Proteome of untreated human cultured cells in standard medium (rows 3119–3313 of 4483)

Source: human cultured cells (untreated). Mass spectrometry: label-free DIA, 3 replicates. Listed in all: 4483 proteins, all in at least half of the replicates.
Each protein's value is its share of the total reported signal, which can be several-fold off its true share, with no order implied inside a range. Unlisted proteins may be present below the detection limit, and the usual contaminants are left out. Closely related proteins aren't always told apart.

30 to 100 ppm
AACS (Acetoacetyl-CoA synthetase)
ACSS1 (Acetyl-coenzyme A synthetase 2-like, mitochondrial)
ADD2 (Beta-adducin)
ADNP (Activity-dependent neuroprotector homeobox protein)
ALCAM (CD166 antigen)
ANK3 (Ankyrin-3)
APOOL (MICOS complex subunit MIC27)
APP (Amyloid-beta precursor protein)
ARFGAP2 (ADP-ribosylation factor GTPase-activating protein 2)
ARGLU1 (Arginine and glutamate-rich protein 1)
ASH2L (Set1/Ash2 histone methyltransferase complex subunit ASH2)
ASMTL (Probable bifunctional dTTP/UTP pyrophosphatase/methyltransferase protein)
ATG5 (Autophagy protein 5)
BABAM1 (BRISC and BRCA1-A complex member 1)
BCAS3 (BCAS3 microtubule associated cell migration factor)
BCL2L12 (Bcl-2-like protein 12)
C12orf57 (Protein C10)
CDC23 (Cell division cycle protein 23 homolog)
CEP55 (Centrosomal protein of 55 kDa)
CHM (Rab proteins geranylgeranyltransferase component A 1)
CHMP1B (Charged multivesicular body protein 1b)
CIRBP (Cold-inducible RNA-binding protein)
CKS2 (Cyclin-dependent kinases regulatory subunit 2)
CLCN7 (H(+)/Cl(-) exchange transporter 7)
CLIP1 (CAP-Gly domain-containing linker protein 1)
CLNS1A (Methylosome subunit pICln)
COG8 (Conserved oligomeric Golgi complex subunit 8)
COMMD8 (COMM domain-containing protein 8)
CREBBP (CREB-binding protein)
CRLF3 (Cytokine receptor-like factor 3)
DCTN5 (Dynactin subunit 5)
DHPS (Deoxyhypusine synthase)
DHRS7B (Dehydrogenase/reductase SDR family member 7B)
DHX37 (Probable ATP-dependent RNA helicase DHX37)
DPH1 (2-(3-amino-3-carboxypropyl)histidine synthase subunit 1)
DPY19L1 (Dpy-19 like C-mannosyltransferase 1)
DYNC1LI2 (Cytoplasmic dynein 1 light intermediate chain 2)
EFL1 (Elongation factor-like GTPase 1)
EGLN1 (Egl nine homolog 1)
EHD3 (EH domain-containing protein 3)
EIF2D (Eukaryotic translation initiation factor 2D)
EPS15 (Epidermal growth factor receptor substrate 15)
ESS2 (Splicing factor ESS-2 homolog)
EXOC2 (Exocyst complex component 2)
F11R (Junctional adhesion molecule A)
FAM241A (Uncharacterized protein FAM241A)
FBXO7 (F-box only protein 7)
FKBP14 (Peptidyl-prolyl cis-trans isomerase FKBP14)
FTSJ3 (pre-rRNA 2'-O-ribose RNA methyltransferase FTSJ3)
GOLGA2 (Golgin subfamily A member 2)
GPAA1 (Glycosylphosphatidylinositol anchor attachment 1)
GRK2 (Beta-adrenergic receptor kinase 1)
GRK6 (G protein-coupled receptor kinase 6)
GTF3C2 (General transcription factor 3C polypeptide 2)
HARS2 (Histidine--tRNA ligase, mitochondrial)
HINT3 (Adenosine 5'-monophosphoramidase HINT3)
HIRIP3 (HIRA-interacting protein 3)
HLA-C (HLA class I histocompatibility antigen, C alpha chain)
HPCAL1 (Hippocalcin-like protein 1)
HSD17B7 (3-keto-steroid reductase/17-beta-hydroxysteroid dehydrogenase 7)
ICMT (Protein-S-isoprenylcysteine O-methyltransferase)
ITCH (E3 ubiquitin-protein ligase Itchy homolog)
IVNS1ABP (Influenza virus NS1A-binding protein)
KDM4A (Lysine-specific demethylase 4A)
KIAA1143 (Uncharacterized protein KIAA1143)
KTI12 (Protein KTI12 homolog)
LAGE3 (EKC/KEOPS complex subunit LAGE3)
LEMD2 (LEM domain-containing protein 2)
MAEA (E3 ubiquitin-protein transferase MAEA)
MAP2K7 (Dual specificity mitogen-activated protein kinase kinase 7)
MAP7 (Ensconsin)
MAPT (Microtubule-associated protein)
MAX (Protein max)
METTL5 (rRNA N(6)-adenosine-methyltransferase METTL5)
MFN2 (Mitofusin-2)
MIA3 (Transport and Golgi organization protein 1 homolog)
MKLN1 (Muskelin)
MORF4L1 (Mortality factor 4 like 1)
MPHOSPH6 (M-phase phosphoprotein 6)
MRPS18C (Small ribosomal subunit protein bS18m)
MSMO1 (Methylsterol monooxygenase 1)
MSTO1 (Protein misato homolog 1)
MVD (Diphosphomevalonate decarboxylase)
NAA35 (N-alpha-acetyltransferase 35, NatC auxiliary subunit)
NACC1 (Nucleus accumbens-associated protein 1)
NBAS (NBAS subunit of NRZ tethering complex)
NCKIPSD (NCK-interacting protein with SH3 domain)
NDUFA3 (NADH dehydrogenase [ubiquinone] 1 alpha subcomplex subunit 3)
NDUFAF1 (Complex I intermediate-associated protein 30, mitochondrial)
NDUFS4 (NADH dehydrogenase [ubiquinone] iron-sulfur protein 4, mitochondrial)
NEMP1 (Nuclear envelope integral membrane protein 1)
NHERF2 (Na(+)/H(+) exchange regulatory cofactor NHE-RF2)
NIPBL (Nipped-B-like protein)
NIT1 (Deaminated glutathione amidase)
NKAP (NF-kappa-B-activating protein)
NME4 (Nucleoside diphosphate kinase, mitochondrial)
NOP9 (Nucleolar protein 9)
NR2F2 (COUP transcription factor 2)
NRBP1 (Nuclear receptor-binding protein)
NUDCD3 (NudC domain-containing protein 3)
NUDT1 (Oxidized purine nucleoside triphosphate hydrolase)
NUDT9 (ADP-ribose pyrophosphatase, mitochondrial)
NUP85 (Nuclear pore complex protein Nup85)
NUP88 (Nuclear pore complex protein Nup88)
OCLN (Occludin)
ORC3 (Origin recognition complex subunit 3)
ORC4 (Origin recognition complex subunit 4)
ORMDL3 (ORM1-like protein 3)
PALLD (Palladin)
PAXX (Protein PAXX)
PFKFB3 (6-phosphofructo-2-kinase/fructose-2,6-bisphosphatase 3)
PHKG2 (Phosphorylase b kinase gamma catalytic chain, liver/testis isoform)
PIGK (GPI-anchor transamidase)
PLXNA1 (Plexin-A1)
POMGNT2 (Protein O-linked-mannose beta-1,4-N-acetylglucosaminyltransferase 2)
POU2F1 (POU domain, class 2, transcription factor 1)
PPIG (Peptidyl-prolyl cis-trans isomerase G)
PPIL2 (RING-type E3 ubiquitin-protein ligase PPIL2)
PPM1B (Protein phosphatase 1B)
PPP6R1 (Serine/threonine-protein phosphatase 6 regulatory subunit 1)
PRKCD (Protein kinase C delta type)
PRPF39 (Pre-mRNA-processing factor 39)
PSEN2 (Presenilin-2)
PSIP1 (PC4 and SFRS1-interacting protein)
PSMG3 (Proteasome assembly chaperone 3)
PSMG4 (Proteasome assembly chaperone 4)
RAB23 (Ras-related protein Rab-23)
RAB24 (Ras-related protein Rab-24)
RAB32 (Ras-related protein Rab-32)
RABGAP1 (Rab GTPase-activating protein 1)
RANBP9 (Ran-binding protein 9)
RDH10 (Retinol dehydrogenase 10)
RETSAT (All-trans-retinol 13,14-reductase)
RINT1 (RAD50-interacting protein 1)
RNF138 (E3 ubiquitin-protein ligase RNF138)
RPAP1 (RNA polymerase II-associated protein 1)
RPP40 (Ribonuclease P protein subunit p40)
RPRD1B (Regulation of nuclear pre-mRNA domain-containing protein 1B)
RPS6KB1 (Ribosomal protein S6 kinase beta-1)
RRAGA (Ras-related GTP-binding protein A)
RRP15 (RRP15-like protein)
SCLY (Selenocysteine lyase)
SCYL2 (SCY1-like protein 2)
SDAD1 (Protein SDA1 homolog)
SEC24A (Protein transport protein Sec24A)
SEH1L (Nucleoporin SEH1)
SHTN1 (Shootin-1)
SIRT1 (NAD-dependent protein deacetylase sirtuin-1)
SLC25A19 (Mitochondrial thiamine pyrophosphate carrier)
SMARCD2 (SWI/SNF-related matrix-associated actin-dependent regulator of chromatin subfamily D member 2)
SMC5 (Structural maintenance of chromosomes protein 5)
SMIM12 (Small integral membrane protein 12)
SPAG7 (Sperm-associated antigen 7)
SPTBN2 (Spectrin beta chain, non-erythrocytic 2)
SQSTM1 (Sequestosome-1)
SRBD1 (S1 RNA-binding domain-containing protein 1)
SSNA1 (Microtubule nucleation factor SSNA1)
STEAP3 (Metalloreductase STEAP3)
STOM (Stomatin)
STRIP1 (Striatin-interacting protein 1)
TAB1 (TGF-beta-activated kinase 1 and MAP3K7-binding protein 1)
TAX1BP3 (Tax1-binding protein 3)
TDP2 (Tyrosyl-DNA phosphodiesterase 2)
TLK2 (Serine/threonine-protein kinase tousled-like 2)
TMX4 (Thioredoxin-related transmembrane protein 4)
TRA2A (Transformer-2 protein homolog alpha)
TRAPPC1 (Trafficking protein particle complex subunit 1)
TRIM65 (E3 ubiquitin-protein ligase TRIM65)
TRIP10 (Cdc42-interacting protein 4)
TRMT61A (tRNA (adenine(58)-N(1))-methyltransferase catalytic subunit TRMT61A)
TTC38 (Tetratricopeptide repeat protein 38)
TXNDC9 (Thioredoxin domain-containing protein 9)
TYSND1 (Peroxisomal leader peptide-processing protease)
UBE4A (Ubiquitin conjugation factor E4 A)
UPF2 (Regulator of nonsense transcripts 2)
UTP18 (U3 small nucleolar RNA-associated protein 18 homolog)
VAMP2 (Vesicle-associated membrane protein 2)
VPS13A (Intermembrane lipid transfer protein VPS13A)
VPS13C (Intermembrane lipid transfer protein VPS13C)
VPS18 (Vacuolar protein sorting-associated protein 18 homolog)
VPS26B (Vacuolar protein sorting-associated protein 26B)
VPS33A (Vacuolar protein sorting-associated protein 33A)
VTI1B (Vesicle transport through interaction with t-SNAREs homolog 1B)
VWA8 (von Willebrand factor A domain-containing protein 8)
WASHC2A/WASHC2C (WASH complex subunit 2A)
WDR11 (WD repeat-containing protein 11)
WDR26 (WD repeat-containing protein 26)
WDR33 (pre-mRNA 3' end processing protein WDR33)
WIZ (WIZ zinc finger)
XPO6 (Exportin-6)
YJU2 (Splicing factor YJU2)
ZC3HC1 (Zinc finger C3HC-type protein 1)
ZCCHC3 (Zinc finger CCHC domain-containing protein 3)
ZCCHC8 (Zinc finger CCHC domain-containing protein 8)
ZMAT2 (Zinc finger matrin-type protein 2)